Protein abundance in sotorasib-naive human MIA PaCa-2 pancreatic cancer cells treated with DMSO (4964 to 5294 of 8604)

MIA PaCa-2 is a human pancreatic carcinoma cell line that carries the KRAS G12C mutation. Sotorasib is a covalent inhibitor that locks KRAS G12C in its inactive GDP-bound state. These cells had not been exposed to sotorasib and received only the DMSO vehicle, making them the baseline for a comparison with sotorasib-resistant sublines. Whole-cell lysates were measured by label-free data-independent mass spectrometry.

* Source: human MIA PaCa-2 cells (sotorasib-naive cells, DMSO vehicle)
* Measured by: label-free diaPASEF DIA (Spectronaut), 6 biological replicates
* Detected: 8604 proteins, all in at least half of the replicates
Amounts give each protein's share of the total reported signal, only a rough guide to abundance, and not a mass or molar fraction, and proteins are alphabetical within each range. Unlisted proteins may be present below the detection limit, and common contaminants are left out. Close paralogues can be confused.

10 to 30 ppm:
* Lysophosphatidic acid phosphatase type 6 (ACP6)
* Actin-related protein 6 (ACTR6)
* Zinc finger protein AEBP2 (AEBP2)
* Aldo-keto reductase family 1 member B1 (AKR1B1)
* Aldehyde dehydrogenase, dimeric NADP-preferring (ALDH3A1)
* GDP-Man:Man(3)GlcNAc(2)-PP-Dol alpha-1,2-mannosyltransferase (ALG11)
* Activating molecule in BECN1-regulated autophagy protein 1 (AMBRA1)
* Ankyrin repeat domain-containing protein 27 (ANKRD27)
* Serine/threonine-protein phosphatase 6 regulatory ankyrin repeat subunit C (ANKRD52)
* AP-1 complex subunit sigma-2 (AP1S2)
* Rho guanine nucleotide exchange factor 10-like protein (ARHGEF10L)
* AT-rich interactive domain-containing protein 1A (ARID1A)
* AT-rich interactive domain-containing protein 2 (ARID2)
* ADP-ribosylation factor-like protein 5B (ARL5B)
* Arpin (ARPIN)
* cAMP-regulated phosphoprotein 19 (ARPP19)
* Arrestin domain-containing protein 1 (ARRDC1)
* Polyamine-transporting ATPase 13A3 (ATP13A3)
* Sodium/potassium-transporting ATPase subunit alpha-2 (ATP1A2)
* V-type proton ATPase 16 kDa proteolipid subunit c (ATP6V0C)
* P-type Cu(+) transporter (ATP7B)
* Beta-2-microglobulin (B2M)
* Beta-1,4-galactosyltransferase 1 (B4GALT1)
* B-cell lymphoma/leukemia 10 (BCL10)
* Breakpoint cluster region protein (BCR)
* BEN domain-containing protein 3 (BEND3)
* Baculoviral IAP repeat containing 2 (BIRC2)
* Bridge-like lipid transfer protein family member 2 (BLTP2)
* BCL2/adenovirus E1B 19 kDa protein-interacting protein 2 (BNIP2)
* BLOC-1-related complex subunit 6 (BORCS6)
* Bromodomain and WD repeat-containing protein 1 (BRWD1)
* BTB/POZ domain-containing protein 10 (BTBD10)
* Butyrophilin subfamily 2 member A1 (BTN2A1)
* Protein Njmu-R1 (C17orf75)
* Nuclear nucleic acid-binding protein C1D (C1D)
* Caldesmon (CALD1)
* Caskin-2 (CASKIN2)
* Caspase-9 (CASP9)
* Coiled-coil and C2 domain-containing protein 1B (CC2D1B)
* Coiled-coil domain-containing protein 71L (CCDC71L)
* CD151 antigen (CD151)
* Hsp90 co-chaperone Cdc37-like 1 (CDC37L1)
* Cdc42 effector protein 1 (CDC42EP1)
* Cell division cycle-associated protein 2 (CDCA2)
* Cyclin-dependent kinase 8 (CDK8)
* Bile salt-activated lipase (CEL)
* Charged multivesicular body protein 3 (CHMP3)
* CDGSH iron-sulfur domain-containing protein 1 (CISD1)
* CDGSH iron-sulfur domain-containing protein 3, mitochondrial (CISD3)
* Clathrin heavy chain 2 (CLTCL1)
* CKLF-like MARVEL transmembrane domain-containing protein 4 (CMTM4)
* CCR4-NOT transcription complex subunit 2 (CNOT2)
* Protein canopy homolog 3 (CNPY3)
* Cytochrome c oxidase assembly factor 1 homolog (COA1)
* Conserved oligomeric Golgi complex subunit 3 (COG3)
* COMM domain-containing protein 10 (COMMD10)
* COMM domain-containing protein 4 (COMMD4)
* Copine-1 (CPNE1)
* Death domain-containing protein CRADD (CRADD)
* Copper homeostasis protein cutC homolog (CUTC)
* mRNA-decapping enzyme 1A (DCP1A)
* mRNA-decapping enzyme 1B (DCP1B)
* ATP-dependent DNA helicase DDX11 (DDX11)
* Deubiquitinase DESI2 (DESI2)
* Microprocessor complex subunit DGCR8 (DGCR8)
* Deoxyhypusine synthase (DHPS)
* Probable ATP-dependent RNA helicase DHX40 (DHX40)
* Dynein axonemal heavy chain 11 (DNAH11)
* DnaJ homolog subfamily B member 4 (DNAJB4)
* Dolichol kinase (DOLK)
* Zinc finger protein ubi-d4 (DPF2)
* Desmoglein-2 (DSG2)
* E3 ubiquitin-protein ligase DTX3L (DTX3L)
* EEF1A lysine methyltransferase 1 (EEF1AKMT1)
* Elongator complex protein 6 (ELP6)
* Echinoderm microtubule-associated protein-like 2 (EML2)
* Band 4.1-like protein 5 (EPB41L5)
* Epithelial splicing regulatory protein 2 (ESRP2)
* Exocyst complex component 6 (EXOC6)
* Fanconi anemia core complex-associated protein 100 (FAAP100)
* FAS-associated death domain protein (FADD)
* Protein NOXP20 (FAM114A1)
* Constitutive coactivator of peroxisome proliferator-activated receptor gamma (FAM120B)
* Protein FAM133B (FAM133B)
* Protein FAM241B (FAM241B)
* Family with sequence similarity 83 member H (FAM83H)
* Protein FAM8A1 (FAM8A1)
* FERM, ARHGEF and pleckstrin domain-containing protein 2 (FARP2)
* FH1/FH2 domain-containing protein 1 (FHOD1)
* FIGNL1-interacting regulator of recombination and mitosis (FIRRM)
* Fibronectin (FN1)
* Protein farnesyltransferase subunit beta (FNTB)
* GDP-fucose protein O-fucosyltransferase 4 (FUT11)
* Ganglioside-induced differentiation-associated protein 1 (GDAP1)
* Glycerophosphodiester phosphodiesterase 1 (GDE1)
* ADP-ribosylation factor-binding protein GGA1 (GGA1)
* ADP-ribosylation factor-binding protein GGA3 (GGA3)
* Gamma-glutamyl hydrolase (GGH)
* Geranylgeranyl pyrophosphate synthase (GGPS1)
* Glycolipid transfer protein (GLTP)
* Glucocorticoid modulatory element-binding protein 2 (GMEB2)
* Protein GOLM2 (GOLM2)
* GPN-loop GTPase 3 (GPN3)
* G protein-coupled receptor kinase 6 (GRK6)
* Glutathione S-transferase theta-2 (GSTT2/GSTT2B)
* HAUS augmin-like complex subunit 1 (HAUS1)
* Helicase with zinc finger (HELZ)
* Protein HID1 (HID1)
* Huntingtin-interacting protein 1-related protein (HIP1R)
* 3-hydroxy-3-methylglutaryl-coenzyme A reductase (HMGCR)
* BLOC-2 complex member HPS3 (HPS3)
* HCLS1-binding protein 3 (HS1BP3)
* Iron-sulfur cluster co-chaperone protein HscB (HSCB)
* Interferon-related developmental regulator 2 (IFRD2)
* Phosphatidylinositide phosphatase SAC2 (INPP5F)
* Integrator complex subunit 15 (INTS15)
* Iron-responsive element-binding protein 2 (IREB2)
* E3 ubiquitin-protein ligase Jade-2 (JADE2)
* Protein jagged-1 (JAG1)
* Junctional adhesion molecule C (JAM3)
* Probable JmjC domain-containing histone demethylation protein 2C (JMJD1C)
* Transcription factor JunB (JUNB)
* Lysine-specific histone demethylase 2 (KDM1B)
* Dyslexia-associated protein KIAA0319-like protein (KIAA0319L)
* Uncharacterized protein KIAA1143 (KIAA1143)
* Putative monooxygenase p33MONOX (KIAA1191)
* Kinesin-like protein KIF13A (KIF13A)
* Kinesin-like protein KIF13B (KIF13B)
* Kinesin-like protein KIF1B (KIF1B)
* Laminin subunit gamma-1 (LAMC1)
* Galectin-related protein (LGALSL)
* LLGL scribble cell polarity complex component 2 (LLGL2)
* Lysophospholipid acyltransferase LPCAT4 (LPCAT4)
* Lipoma-preferred partner (LPP)
* Leucine-rich repeat and calponin homology domain-containing protein 1 (LRCH1)
* Leucine-rich repeat-containing protein 41 (LRRC41)
* Protein LSM14 homolog B (LSM14B)
* Latexin (LXN)
* Lymphocyte antigen 75 (LY75)
* Alpha-mannosidase 2C1 (MAN2C1)
* Dual specificity mitogen-activated protein kinase kinase 4 (MAP2K4)
* MAP7 domain-containing protein 3 (MAP7D3)
* MAU2 chromatid cohesion factor homolog (MAU2)
* RNA-binding E3 ubiquitin-protein ligase MEX3C (MEX3C)
* [F-actin]-monooxygenase MICAL1 (MICAL1)
* Calcium uptake protein 1, mitochondrial (MICU1)
* Calcium uptake protein 2, mitochondrial (MICU2)
* Migration and invasion enhancer 1 (MIEN1)
* Misshapen-like kinase 1 (MINK1)
* Mis18-binding protein 1 (MIS18BP1)
* Target of rapamycin complex subunit LST8 (MLST8)
* Mitochondrial pyruvate carrier 1 (MPC1)
* Myosin phosphatase Rho interacting protein (MPRIP)
* Metallothionein-1E (MT1E)
* Myotubularin (MTM1)
* Phosphatidylinositol-3-phosphate phosphatase MTMR1 (MTMR1)
* Mitochondrial transcription rescue factor 1 (MTRES1)
* Multivesicular body subunit 12A (MVB12A)
* Unconventional myosin-Id (MYO1D)
* Unconventional myosin-Vb (MYO5B)
* NEDD4-binding protein 1 (N4BP1)
* Probable N-acetyltransferase 14 (NAT14)
* Cytoplasmic protein NCK2 (NCK2)
* Nuclear distribution protein nudE-like 1 (NDEL1)
* Protein NDRG2 (NDRG2)
* Nuclear factor NF-kappa-B p100 subunit (NFKB2)
* Nuclear factor related to kappa-B-binding protein (NFRKB)
* Magnesium transporter NIPA1 (NIPA1)
* Nucleoside diphosphate kinase 3 (NME3)
* NPC intracellular cholesterol transporter 2 (NPC2)
* Nuclear receptor 2C2-associated protein (NR2C2AP)
* Nuclear speckle splicing regulatory protein 1 (NSRP1)
* tRNA (cytosine(72)-C(5))-methyltransferase NSUN6 (NSUN6)
* Cytosolic Fe-S cluster assembly factor NUBP1 (NUBP1)
* Diphosphoinositol polyphosphate phosphohydrolase 1 (NUDT3)
* Mitochondrial coenzyme A diphosphatase NUDT8 (NUDT8)
* tRNA N6-adenosine threonylcarbamoyltransferase, mitochondrial (OSGEPL1)
* Pantothenate kinase 3 (PANK3)
* POZ-, AT hook-, and zinc finger-containing protein 1 (PATZ1)
* PAX-interacting protein 1 (PAXIP1)
* Polycomb group RING finger protein 6 (PCGF6)
* PCNA-associated factor (PCLAF)
* Pericentrin (PCNT)
* Programmed cell death protein 2 (PDCD2)
* Peroxisomal trans-2-enoyl-CoA reductase (PECR)
* Peroxisomal biogenesis factor 19 (PEX19)
* Histone lysine demethylase PHF8 (PHF8)
* Phosphorylase b kinase regulatory subunit alpha, liver isoform (PHKA2)
* Pleckstrin homology-like domain family A member 1 (PHLDA1)
* 5-phosphohydroxy-L-lysine phospho-lyase (PHYKPL)
* E3 SUMO-protein ligase PIAS1 (PIAS1)
* Phosphatidylinositol 5-phosphate 4-kinase type-2 alpha (PIP4K2A)
* Phospholipase D2 (PLD2)
* Polypeptide N-acetylgalactosaminyltransferase (POC1B-GALNT4)
* Protein O-glucosyltransferase 2 (POGLUT2)
* DNA polymerase beta (POLB)
* DNA-directed RNA polymerase III subunit RPC7 (POLR3G)
* Protein O-mannose kinase (POMK)
* Protein phosphatase PTC7 homolog (PPTC7)
* PRA1 family protein 2 (PRAF2)
* PRELI domain containing protein 3B (PRELID3B)
* Prolyl endopeptidase-like (PREPL)
* Protein kinase C alpha type (PRKCA)
* Prominin-1 (PROM1)
* Peroxiredoxin-like 2A (PRXL2A)
* Polypyrimidine tract-binding protein 2 (PTBP2)
* Pentatricopeptide repeat-containing protein 2, mitochondrial (PTCD2)
* N-acetyltaurine hydrolase (PTER)
* Tyrosine-protein phosphatase non-receptor type 9 (PTPN9)
* Pygopus homolog 2 (PYGO2)
* Rab11 family-interacting protein 1 (RAB11FIP1)
* Ras-related protein Rab-24 (RAB24)
* Ras-related protein Rab-27A (RAB27A)
* E3 ubiquitin-protein ligase RAD18 (RAD18)
* Ral GTPase-activating protein subunit alpha-1 (RALGAPA1)
* Ras GTPase-activating protein nGAP (RASAL2)
* Ribosomal biogenesis factor (RBIS)
* Riboflavin kinase (RFK)
* RANBP2-like and GRIP domain-containing protein 1 (RGPD1/RGPD2)
* Rho-related GTP-binding protein RhoB (RHOB)
* Rho-related GTP-binding protein RhoF (RHOF)
* RILP-like protein 1 (RILPL1)
* Regulator of microtubule dynamics protein 2 (RMDN2)
* E3 ubiquitin-protein transferase RMND5A (RMND5A)
* Ribonuclease T2 (RNASET2)
* E3 ubiquitin-protein ligase RNF113A (RNF113A)
* E3 ubiquitin-protein ligase RNF13 (RNF13)
* E3 ubiquitin-protein ligase RNF130 (RNF130)
* E3 ubiquitin-protein ligase RNF5 (RNF5)
* RNA polymerase II-associated protein 1 (RPAP1)
* Ribonuclease P protein subunit p25 (RPP25)
* Protein Smaug homolog 1 (SAMD4A)
* Syndecan-4 (SDC4)
* Succinate dehydrogenase assembly factor 2, mitochondrial (SDHAF2)
* Histone-lysine N-methyltransferase SETD7 (SETD7)
* Histone-lysine N-methyltransferase SETDB1 (SETDB1)
* SH3 domain-containing kinase-binding protein 1 (SH3KBP1)
* SH3 and PX domain-containing protein 2B (SH3PXD2B)
* Shootin-1 (SHTN1)
* Sialate O-acetylesterase (SIAE)
* SIN3-HDAC complex-associated factor (SINHCAF)
* Signal-induced proliferation-associated protein 1 (SIPA1)
* Signal-induced proliferation-associated 1-like protein 3 (SIPA1L3)
* NAD-dependent protein deacetylase sirtuin-1 (SIRT1)
* Superkiller complex protein 2 (SKIC2)
* Superkiller complex protein 3 (SKIC3)
* S-phase kinase-associated protein 2 (SKP2)
* Histone RNA hairpin-binding protein (SLBP)
* Neutral amino acid transporter A (SLC1A4)
* Long-chain fatty acid transport protein 1 (SLC27A1)
* CMP-sialic acid transporter (SLC35A1)
* Solute carrier family 35 member F2 (SLC35F2)
* Sodium-coupled neutral amino acid transporter 5 (SLC38A5)
* Cystine/glutamate transporter (SLC7A11)
* Mothers against decapentaplegic homolog 1 (SMAD1)
* Serine/threonine-protein kinase SMG1 (SMG1)
* Synaptosomal-associated protein 23 (SNAP23)
* Superoxide dismutase [Cu-Zn] (SOD1)
* Sorbin and SH3 domain-containing protein 1 (SORBS1)
* Cytospin-B (SPECC1)
* SPRY domain-containing protein 7 (SPRYD7)
* Squalene monooxygenase (SQLE)
* Protein SREK1IP1 (SREK1IP1)
* SLIT-ROBO Rho GTPase-activating protein 2 (SRGAP2)
* Alpha-N-acetyl-neuraminyl-2,3-beta-galactosyl-1,3-N-acetyl-galactosaminide alpha-2,6-sialyltransferase (ST6GALNAC4)
* START domain-containing protein 10 (STARD10)
* Serine/threonine-protein kinase 10 (STK10)
* Serine/threonine-protein kinase 11-interacting protein (STK11IP)
* Serine/threonine-protein kinase 35 (STK35)
* TAF5-like RNA polymerase II p300/CBP-associated factor-associated factor 65 kDa subunit 5L (TAF5L)
* Transgelin (TAGLN)
* Transport and Golgi organization protein 2 homolog (TANGO2)
* TBC1 domain family member 10A (TBC1D10A)
* TBC1 domain family member 12 (TBC1D12)
* TBC1 domain family member 2A (TBC1D2)
* TBC1 domain family member 2B (TBC1D2B)
* Transcription elongation factor A protein-like 4 (TCEAL4)
* Poly(A) RNA polymerase GLD2 (TENT2)
* Testis-expressed protein 2 (TEX2)
* Transcription factor AP-2-alpha (TFAP2A)
* Probable tRNA(His) guanylyltransferase (THG1L)
* Tight junction protein 2 (TJP2)
* Serine/threonine-protein kinase tousled-like 2 (TLK2)
* Transmembrane emp24 domain-containing protein 3 (TMED3)
* Protein TMED8 (TMED8)
* Protein kish-B (TMEM167B)
* Transmembrane protein 186 (TMEM186)
* Transmembrane protein 208 (TMEM208)
* Membralin (TMEM259)
* Meckelin (TMEM67)
* Transmembrane protein 87A (TMEM87A)
* Trimethyllysine dioxygenase, mitochondrial (TMLHE)
* Tumor necrosis factor receptor superfamily member 6B (TNFRSF6B)
* DNA topoisomerase 3-beta-1 (TOP3B)
* Torsin-2A (TOR2A)
* TNF receptor-associated factor 2 (TRAF2)
* Trafficking protein particle complex subunit 11 (TRAPPC11)
* Tripartite motif-containing protein 14 (TRIM14)
* E3 ubiquitin-protein ligase TRIM21 (TRIM21)
* Tuberin (TSC2)
* Tetraspanin-14 (TSPAN14)
* 18S rRNA aminocarboxypropyltransferase (TSR3)
* Tetratricopeptide repeat protein 13 (TTC13)
* Tetratricopeptide repeat protein 14 (TTC14)
* Tetratricopeptide repeat protein 38 (TTC38)
* Transcription termination factor 2 (TTF2)
* Ubiquitin-conjugating enzyme E2 J1 (UBE2J1)
* Ubiquitin-conjugating enzyme E2 Q1 (UBE2Q1)
* Ubiquilin-4 (UBQLN4)
* Putative E3 ubiquitin-protein ligase UBR7 (UBR7)
* Ubiquitin domain-containing protein 1 (UBTD1)
* UBX domain-containing protein 6 (UBXN6)
* Uridine-cytidine kinase-like 1 (UCKL1)
* Ubiquinol-cytochrome c reductase complex assembly factor 2 (UQCC2)
* Cytochrome b-c1 complex subunit 6, mitochondrial (UQCRH)
* Vesicle transport protein USE1 (USE1)
* UV radiation resistance-associated gene protein (UVRAG)
* Intermembrane lipid transfer protein VPS13A (VPS13A)
* Vacuolar protein sorting-associated protein 26C (VPS26C)
* WD repeat-containing protein 41 (WDR41)
* WD repeat-containing protein 5B (WDR5B)
* WD repeat-containing protein 76 (WDR76)
* WAS/WASL-interacting protein family member 2 (WIPF2)
* DNA repair protein complementing XP-C cells (XPC)
* Xyloside xylosyltransferase 1 (XXYLT1)
* Xylosyltransferase 2 (XYLT2)
* Transcriptional coactivator YAP1 (YAP1)
* Zinc finger and BTB domain-containing protein 11 (ZBTB11)
* Zinc finger FYVE domain-containing protein 1 (ZFYVE1)
* Zinc finger protein 768 (ZNF768)
* Protein zwilch homolog (ZWILCH)